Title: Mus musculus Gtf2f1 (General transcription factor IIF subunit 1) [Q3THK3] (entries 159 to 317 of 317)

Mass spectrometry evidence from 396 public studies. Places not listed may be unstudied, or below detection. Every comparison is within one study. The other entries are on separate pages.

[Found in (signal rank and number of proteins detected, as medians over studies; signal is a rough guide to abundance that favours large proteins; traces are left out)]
- peritoneal mast cells: rank 2600 of 4700 (1 study)
- liver-recruited macrophages: rank 2600 of 4600 (1 study)
- dentate gyrus: rank 2600 of 4700 (1 study)
- granulosa cells: rank 2200 of 3200 (1 study)
- left ventricle: rank 2700 of 4900 (1 study)
- gonadal adipose tissue: rank 3100 of 6400 (1 study)
- left atrium: rank 2900 of 5500 (1 study)
- KPK cells: rank 2400 of 3700 (1 study)
- osteoclasts: rank 2300 of 3400 (1 study)
- glomerular endothelial cells: rank 2500 of 4000 (1 study)
- brain endothelial cells: rank 2800 of 4900 (2 studies)
- pancreatic epithelial cells: rank 3000 of 5400 (1 study)
- liver: rank 3200 of 6400 (28 studies, middle half 2800 to 4400)
- calvarial osteoblasts: rank 2800 of 4800 (1 study)
- NSC-34 cells: rank 3300 of 6300 (1 study)
- tendon: rank 2500 of 3600 (1 study)
- small intestine epithelium: rank 2900 of 4900 (1 study)
- lung: rank 3400 of 6800 (8 studies, middle half 2700 to 3800)
- pericytes: rank 3000 of 5000 (1 study)
- cerebral cortex: rank 3400 of 6300 (5 studies, 1100 to 4200)
- kidney: rank 3700 of 7400 (6 studies, 2000 to 5000)
- bone marrow inflammatory monocytes: rank 3500 of 6700 (1 study)
- glomeruli: rank 4300 of 9700 (1 study)
- T-cell blasts: rank 2800 of 4100 (1 study)
- glomerulus: rank 3500 of 6300 (3 studies, 2000 to 4800)
- intestinal crypts: rank 2800 of 4100 (1 study)
- heart: rank 3100 of 4900 (3 studies, 2400 to 4800)
- blood myeloid cells: rank 3400 of 6000 (1 study)
- subcutaneous adipose tissue: rank 3500 of 6200 (2 studies, 2100 to 4900)
- epididymal white adipose tissue: rank 3300 of 5500 (2 studies, 2400 to 4100)
- brainstem: rank 3100 of 5000 (2 studies, 1900 to 4400)
- hippocampal neurons: rank 4000 of 8000 (1 study)
- right atrium: rank 3300 of 5500 (1 study)
- calvaria: rank 3100 of 4600 (1 study)
- muscle stem cells: rank 3500 of 5900 (2 studies, 3300 to 3600)
- hepatocytes: rank 3800 of 7100 (2 studies, 3500 to 4100)
- adipose tissue: rank 3700 of 6500 (1 study)
- gonadal white adipocytes: rank 4100 of 7600 (1 study)
- visceral adipose tissue: rank 4500 of 8700 (1 study)
- MH22a cells: rank 3800 of 6300 (1 study)
- cortical astrocytes: rank 3900 of 6500 (1 study)
- astrocytes: rank 4000 of 6800 (2 studies, 3700 to 4300)
- late 2-cell embryo: rank 3500 of 5200 (2 studies, 3400 to 3600)
- intestinal epithelial cells: rank 4200 of 7300 (1 study)
- cerebellum: rank 4100 of 6700 (2 studies, 4000 to 4100)
- subcutaneous white adipose tissue: rank 4200 of 7100 (2 studies, 2800 to 5500)
- brown adipose tissue: rank 4500 of 7900 (1 study)
- colon epithelium (Mus musculus with Citrobacter rodentium): rank 4100 of 6300 (1 study)
- kidney tubules: rank 4000 of 6100 (2 studies, 3600 to 4400)
- stomach: rank 4500 of 7700 (3 studies, 4300 to 4900)
- ileum: rank 4000 of 6100 (1 study)
- brain: rank 4300 of 6900 (16 studies, middle half 3900 to 4800)
- distal colon: rank 4100 of 6000 (1 study)
- striatum: rank 4600 of 7700 (2 studies, 4300 to 4900)
- hypothalamus: rank 4400 of 6800 (2 studies, 4100 to 4600)
- lung fibroblasts: rank 4500 of 7100 (1 study)
- proximal colon: rank 4100 of 5900 (1 study)
- hippocampus: rank 4500 of 6700 (5 studies, 2700 to 5000)
- cardiac outflow tract: rank 4300 of 6200 (1 study)
- thalamus: rank 5400 of 8800 (1 study)
- dorsal root ganglion: rank 5500 of 8800 (2 studies, 5200 to 5800)

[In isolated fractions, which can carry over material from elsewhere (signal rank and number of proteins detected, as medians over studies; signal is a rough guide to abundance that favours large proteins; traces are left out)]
- iKras PDAC cells, RNA-bound proteins (OOPS interface): rank 250 of 2200 (1 study)
- embryonic stem cells, mitotic chromosomes: rank 480 of 3100 (1 study)
- embryonic stem cells, chromatin: rank 540 of 3400 (4 studies, 290 to 950)
- embryonic stem cells, nucleus: rank 860 of 6700 (1 study)
- early differentiated embryonic stem cells, chromatin: rank 740 of 4200 (1 study)
- epiblast stem cells, chromatin: rank 740 of 4000 (1 study)
- embryonic stem cells, nuclear extract: rank 850 of 3200 (2 studies, 710 to 1000)
- bone marrow, cytoplasm: rank 1300 of 7300 (1 study)
- MH-S cells, extracellular vesicles: rank 1200 of 4300 (1 study)
- pluripotent stem cells, chromatin: rank 1400 of 5600 (1 study)
- C2C12 cells, cytoplasm: rank 2100 of 6900 (1 study)

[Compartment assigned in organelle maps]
- cytoplasm (UniProt gives nucleus): liver

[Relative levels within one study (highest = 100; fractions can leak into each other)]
- thymus 100, spleen 92, lung 9
- blastocyst 100, morula 66, 8-cell embryo 48, 4-cell embryo 33, down to late 1-cell embryo 7
- BV-2 cells 100, microglia 64, cultured microglia 34
- subcutaneous white adipose tissue 100, liver 99, bone marrow 89, heart 89, down to stomach 48
- paw skin 100, dorsal root ganglion 36, dorsal spinal cord 25

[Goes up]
- blastocysts from C57BL/6J female x PWK/PhJ male mice, cultured in vitro from 8-cell embryos vs full-grown oocytes of C57BL/6J female mice | blastocyst vs full-grown oocyte | quantified only in Blastocyst (n=2)
- 20,000×g organelle pellet of bone marrow-derived macrophages from mice | Spg11 knockout vs wild type, both after LPS priming and intracellular LPS | 1.7x (n=4)
- duodenum of adult MCPT5WT x ST2f/f littermate control mice | Hpb infection (day 14) vs naive, in control mice | 1.5x (n=4)
- mouse embryonic fibroblasts and early iPSC colonies during reprogramming with Yamanaka factors | day 3 vs day 0 of reprogramming, wild-type | 1.9x (n=3)
- immortalized mouse macrophages with CRISPR MARCKS knockout | LPS (24 h) vs untreated, in MARCKS knockout cells | 1.5x (n=3)
- intestinal epithelial cells isolated from the colon of mice | wild-type Citrobacter rodentium infection vs uninfected | 1.4x (n=2)
- mouse oocytes and preimplantation embryos | late 2-cell embryo vs late 1-cell embryo | 3x (n=3)
- whole lenses of postnatal day 1 C57BL/6J mice | K6W-Ub transgenic vs wild type, at postnatal day 1 | 1.3x (n=3)
- liver of mice | liver-specific Lonp1 knockout vs wild type | 1.6x (n=3)

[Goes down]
- decellularized extracellular matrix of colon from mice | DSS colitis day 10 vs healthy | 2.3x (n=5)
- decellularized extracellular matrix of colon from mice | DSS colitis day 80 vs healthy | 6.7x (n=5)
- mouse embryonic fibroblasts and early iPSC colonies during reprogramming with Yamanaka factors | CYLD-deficient vs wild-type, day 4 of reprogramming | 1.6x (n=3)
- neutrophils differentiated from mouse Hoxb8 cells for 4 days vs mouse Hoxb8 cell-derived progenitors, before differentiation | day 4 neutrophils vs day 0 progenitors, control cells | 2.8x (n=3)
- Slc33a1 knockout KPK mouse lung cancer cells | Slc33a1 knockout with empty vector vs Slc33a1 cDNA add-back | 1.4x (n=3)
- whole lenses of postnatal day 1 C57BL/6J mice vs whole lenses of embryonic day 15.5 C57BL/6J mice | postnatal day 1 vs embryonic day 15.5, wild type | 1.5x (n=3)
- mouse lung tumor-derived cells expressing Eml4-Alk variant 1 | alectinib vs DMSO | 2.3x (n=4)
- mouse NIH-3T3 fibroblasts | valinomycin vs vehicle | 1.7x (n=3)
- oocytes isolated from mouse ovaries | postnatal day 10 vs day 5 | 2x (n=6)
- pancreatic islets of female mice | beta-cell Vps41 knockout vs floxed control | 1.7x (n=3)

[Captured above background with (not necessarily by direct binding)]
- BioID streptavidin pull-downs from cultured mouse cortical neurons | MECP2 BioID pull-down vs luciferase BioID control | 2.2x (n=3)
- mitotic lysate pellet of metaphase-arrested mouse E14Tg2a embryonic stem cells | flow-sorted mitotic chromosomes vs mitotic lysate pellet | 6.4x (n=3)
- immunoprecipitates from mouse DPY30-mAID embryonic stem cells | anti-RNAPII pull-down vs IgG control, DMSO-treated cells | 23x (n=3)
- immunoprecipitates from mouse DPY30-mAID embryonic stem cells | anti-RNAPII pull-down vs IgG control, auxin-treated cells (8 h) | 18x (n=3)
- EU-RNA click-chemistry pull-downs from mouse embryonic stem cells | EU-labelled vs no-EU control, 6 h of NANOG degradation | quantified only in EU 6 h (n=3)
- pull-downs with avidin beads from mouse liver lysate | RACK2 pull-down vs beads without RACK2, both with 10 uM KIKIC peptide | 6x (n=2)
- streptavidin pull-downs of biotinylated proteins from S-phase synchronized mouse NIH3T3 cells | MCM2-TurboID pull-down vs control | quantified only in MCM2 (n=2)
- streptavidin pull-downs of biotinylated proteins from S-phase synchronized mouse NIH3T3 cells | POLE3-TurboID pull-down vs control | quantified only in POLE3 (n=2)

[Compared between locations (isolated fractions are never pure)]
- Mus musculus | isolated brain endothelial cells vs full brain tissue | 1.8x higher (n=4)
- Mus musculus | kidney vs brain | 1.7x higher (n=2)
- Mus musculus nuclear extract | lung vs liver, ZT7 | 1.8x lower (n=3)
- Mus musculus | mesangial cells vs endothelial cells | 1.9x lower (n=5)
- mouse neural stem cells | nucleus vs cytosol | 1.5x lower (n=4)
- Mus musculus | podocytes vs endothelial cells | 2.3x lower (n=5)
- Mus musculus | outer nuclear layer vs photoreceptor segments, in control mice | 11x higher (n=6)
- heart tissue of mice | right atrium vs right ventricle | 2.2x lower (n=3)
- Mus musculus T-cell blasts | TIS vs parental cell lysate | 51x lower (n=3)
- Mus musculus T-cell blasts | exosomes vs parental cell lysate | quantified only in CD8 T cells (n=3)

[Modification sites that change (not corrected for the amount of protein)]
- S224 phosphorylation (Q3THK3): mouse NIH3T3 cell clones stably expressing human Erk1 | BVD-523 vs no inhibitor, Erk1 R84S, day 3 | 4.5x higher (n=3)
- S377 phosphorylation (Q3THK3): hippocampus of adult male C57BL/6N mice | pilocarpine-induced status epilepticus vs mock treatment, both 4 h after, diazepam given to both | 4.6x higher (n=4)
- S385 phosphorylation (Q3THK3): 3T3-L1 adipocytes differentiated in culture from fibroblasts | BCNU and auranofin (2 h) vs untreated, both stimulated with insulin | 1.6x higher (n=4)
- S385 phosphorylation (Q3THK3): 3T3-L1 adipocytes differentiated in culture from fibroblasts | insulin stimulation vs no insulin, both untreated | 2.2x lower (n=4)
- S385 phosphorylation (Q3THK3): mouse 3T3-L1 adipocytes differentiated in culture | insulin (100 nM, 10 min) vs no insulin, in control cells | 1.6x lower (n=6)
- S385 phosphorylation (Q3THK3): mouse 3T3-L1 adipocytes differentiated in culture | insulin (100 nM, 10 min) vs no insulin, in TNF-treated cells | 1.9x lower (n=4)
- S385 phosphorylation (Q3THK3): mouse 3T3-L1 adipocytes differentiated in culture | chronic insulin vs untreated, both insulin-stimulated | 1.7x higher (n=4)
- S385 phosphorylation (Q3THK3): mouse 3T3-L1 adipocytes differentiated in culture | dexamethasone vs untreated, both insulin-stimulated | 2.3x higher (n=4)
- S385 phosphorylation (Q3THK3): mouse 3T3-L1 adipocytes differentiated in culture | dexamethasone vs untreated, both unstimulated | 2.1x higher (n=4)
- S385 phosphorylation (Q3THK3): mouse embryonic stem cells (E14TG2a) differentiated towards epiblast-like cells | 72 h of epiblast-like cell induction vs untreated | 3.3x higher (n=4)
- S385 phosphorylation (UID103862): mouse IB10 embryonic stem cells | 0.1 Gy X-rays vs unirradiated, 24 h after irradiation | 1.6x lower (n=6)
- S385 phosphorylation (Q3THK3): hippocampus of adult male C57BL/6N mice | pilocarpine-induced status epilepticus vs mock treatment, both 4 h after, diazepam given to both | 1.4x lower (n=4)
- S433 phosphorylation (Q3THK3): 3T3-L1 adipocytes differentiated in culture from fibroblasts | insulin stimulation vs no insulin, both untreated | 6.1x lower (n=4)
- S433 phosphorylation (Q3THK3): mouse 3T3-L1 adipocytes differentiated in culture | LY2090314 (100 nM, 20 min) vs DMSO | 13x lower (n=4)
- S433 phosphorylation (Q3THK3): mouse 3T3-L1 adipocytes differentiated in culture | insulin (100 nM, 10 min) vs no insulin, in control cells | 3x lower (n=6)
- S433 phosphorylation (Q3THK3): mouse 3T3-L1 adipocytes differentiated in culture | insulin (100 nM, 10 min) vs no insulin, in dexamethasone-treated cells | 2.5x lower (n=4)
- S433 phosphorylation (Q3THK3): mouse 3T3-L1 adipocytes differentiated in culture | insulin (100 nM, 10 min) vs no insulin, in TNF-treated cells | 2.6x lower (n=4); this study has 5 more such comparisons
- S433 phosphorylation (Q3THK3): mouse Ba/F3 pro-B cells expressing JAK2 | JAK2 V617F vs wild-type JAK2, both untreated | 9.5x lower (n=4)
- S433 phosphorylation (Q3THK3): mouse Ba/F3 cells expressing FLT3-ITD with the insertion in the juxtamembrane domain | quizartinib (24 h) vs untreated | 2.5x higher (n=4)
- S433 phosphorylation (Q3THK3): ULK1/ULK2 double knockout mouse embryonic fibroblasts | HBSS starvation (1 h) vs fed DMEM, in ULK1-re-expressing cells | 3x higher (n=5)
- S433 phosphorylation (Q3THK3): mouse embryonic stem cells grown in SILAC medium | etoposide (0.5 µM, 4 h) vs untreated | 1.5x lower (n=2)
- S433 phosphorylation (Q3THK3): quiescent primary lung fibroblasts from mice, grown to confluence in culture | 32 °C vs 37 °C, both in 350 mOsm/l medium | 1.7x higher (n=2)
- S436 phosphorylation (Q3THK3): mouse 3T3-L1 adipocytes differentiated in culture | insulin (100 nM, 10 min) vs no insulin, in MPQ-treated cells | 7.2x lower (n=4)
- S436 phosphorylation (Q3THK3): ULK1/ULK2 double knockout mouse embryonic fibroblasts | HBSS starvation (1 h) vs fed DMEM, in ULK1-re-expressing cells | 3.1x higher (n=5)
- S439 phosphorylation (Q3THK3): mouse 3T3-L1 adipocytes differentiated in culture | chronic insulin vs untreated, both insulin-stimulated | 2x higher (n=4)
- T331 phosphorylation (Q3THK3): mouse Ba/F3 pro-B cells expressing JAK2 | JAK2 V617F vs wild-type JAK2, both untreated | 7.6x higher (n=4)
- T331 phosphorylation (Q3THK3): mouse Ba/F3 pro-B cells expressing JAK2 | EPO vs untreated, wild-type JAK2 | 11x higher (n=4)
- T384 phosphorylation (Q3THK3): mouse embryonic stem cells (E14TG2a) differentiated towards epiblast-like cells | 30 min of epiblast-like cell induction vs untreated | quantified only in 30 min (n=4)
- T389 phosphorylation (Q3THK3): 3T3-L1 adipocytes differentiated in culture from fibroblasts | BCNU and auranofin (2 h) vs untreated, both stimulated with insulin | 1.6x higher (n=4)
- T389 phosphorylation (Q3THK3): 3T3-L1 adipocytes differentiated in culture from fibroblasts | insulin stimulation vs no insulin, both untreated | 2.2x lower (n=4)
- T389 phosphorylation (Q3THK3): mouse 3T3-L1 adipocytes differentiated in culture | LY2090314 (100 nM, 20 min) vs DMSO | 6.7x lower (n=4)
- T389 phosphorylation (Q3THK3): mouse 3T3-L1 adipocytes differentiated in culture | insulin (100 nM, 10 min) vs no insulin, in control cells | 1.6x lower (n=6)
- T389 phosphorylation (Q3THK3): mouse 3T3-L1 adipocytes differentiated in culture | insulin (100 nM, 10 min) vs no insulin, in TNF-treated cells | 1.9x lower (n=4)
- T389 phosphorylation (Q3THK3): mouse 3T3-L1 adipocytes differentiated in culture | chronic insulin vs untreated, both insulin-stimulated | 1.7x higher (n=4); this study has 2 more such comparisons
- T389 phosphorylation (Q3THK3): mouse embryonic stem cells (E14TG2a) differentiated towards epiblast-like cells | 72 h of epiblast-like cell induction vs untreated | 3.2x higher (n=4)
- T400 phosphorylation (Q3THK3): mouse 3T3-L1 adipocytes differentiated in culture | chronic insulin vs untreated, both insulin-stimulated | 1.8x higher (n=4)
- T437 phosphorylation (Q3THK3): mouse 3T3-L1 adipocytes differentiated in culture | LY2090314 (100 nM, 20 min) vs DMSO | 2.7x lower (n=4)
- T437 phosphorylation (Q3THK3): mouse 3T3-L1 adipocytes differentiated in culture | insulin (100 nM, 10 min) vs no insulin, in dexamethasone-treated cells | 3.4x lower (n=4)
- T437 phosphorylation (Q3THK3): mouse 3T3-L1 adipocytes differentiated in culture | dexamethasone vs untreated, both unstimulated | 2x higher (n=4)
- T437 phosphorylation (Q3THK3): mouse Ba/F3 pro-B cells expressing JAK2 | JAK2 V617F vs wild-type JAK2, both untreated | 2x lower (n=4)
- T437 phosphorylation (Q3THK3): mouse Ba/F3 pro-B cells expressing JAK2 | EPO vs untreated, wild-type JAK2 | 3x lower (n=4)
- T437 phosphorylation (Q3THK3): mouse Ba/F3 pro-B cells expressing JAK2 | ruxolitinib and EPO vs EPO alone, wild-type JAK2 | 2.6x higher (n=4)
- T437 phosphorylation (Q3THK3): ULK1/ULK2 double knockout mouse embryonic fibroblasts | HBSS starvation (1 h) vs fed DMEM, in ULK1-re-expressing cells | 3.5x higher (n=5)
- T437 phosphorylation (Q3THK3): mouse embryonic stem cells grown in SILAC medium | etoposide (0.5 µM, 4 h) vs untreated | 1.8x lower (n=2)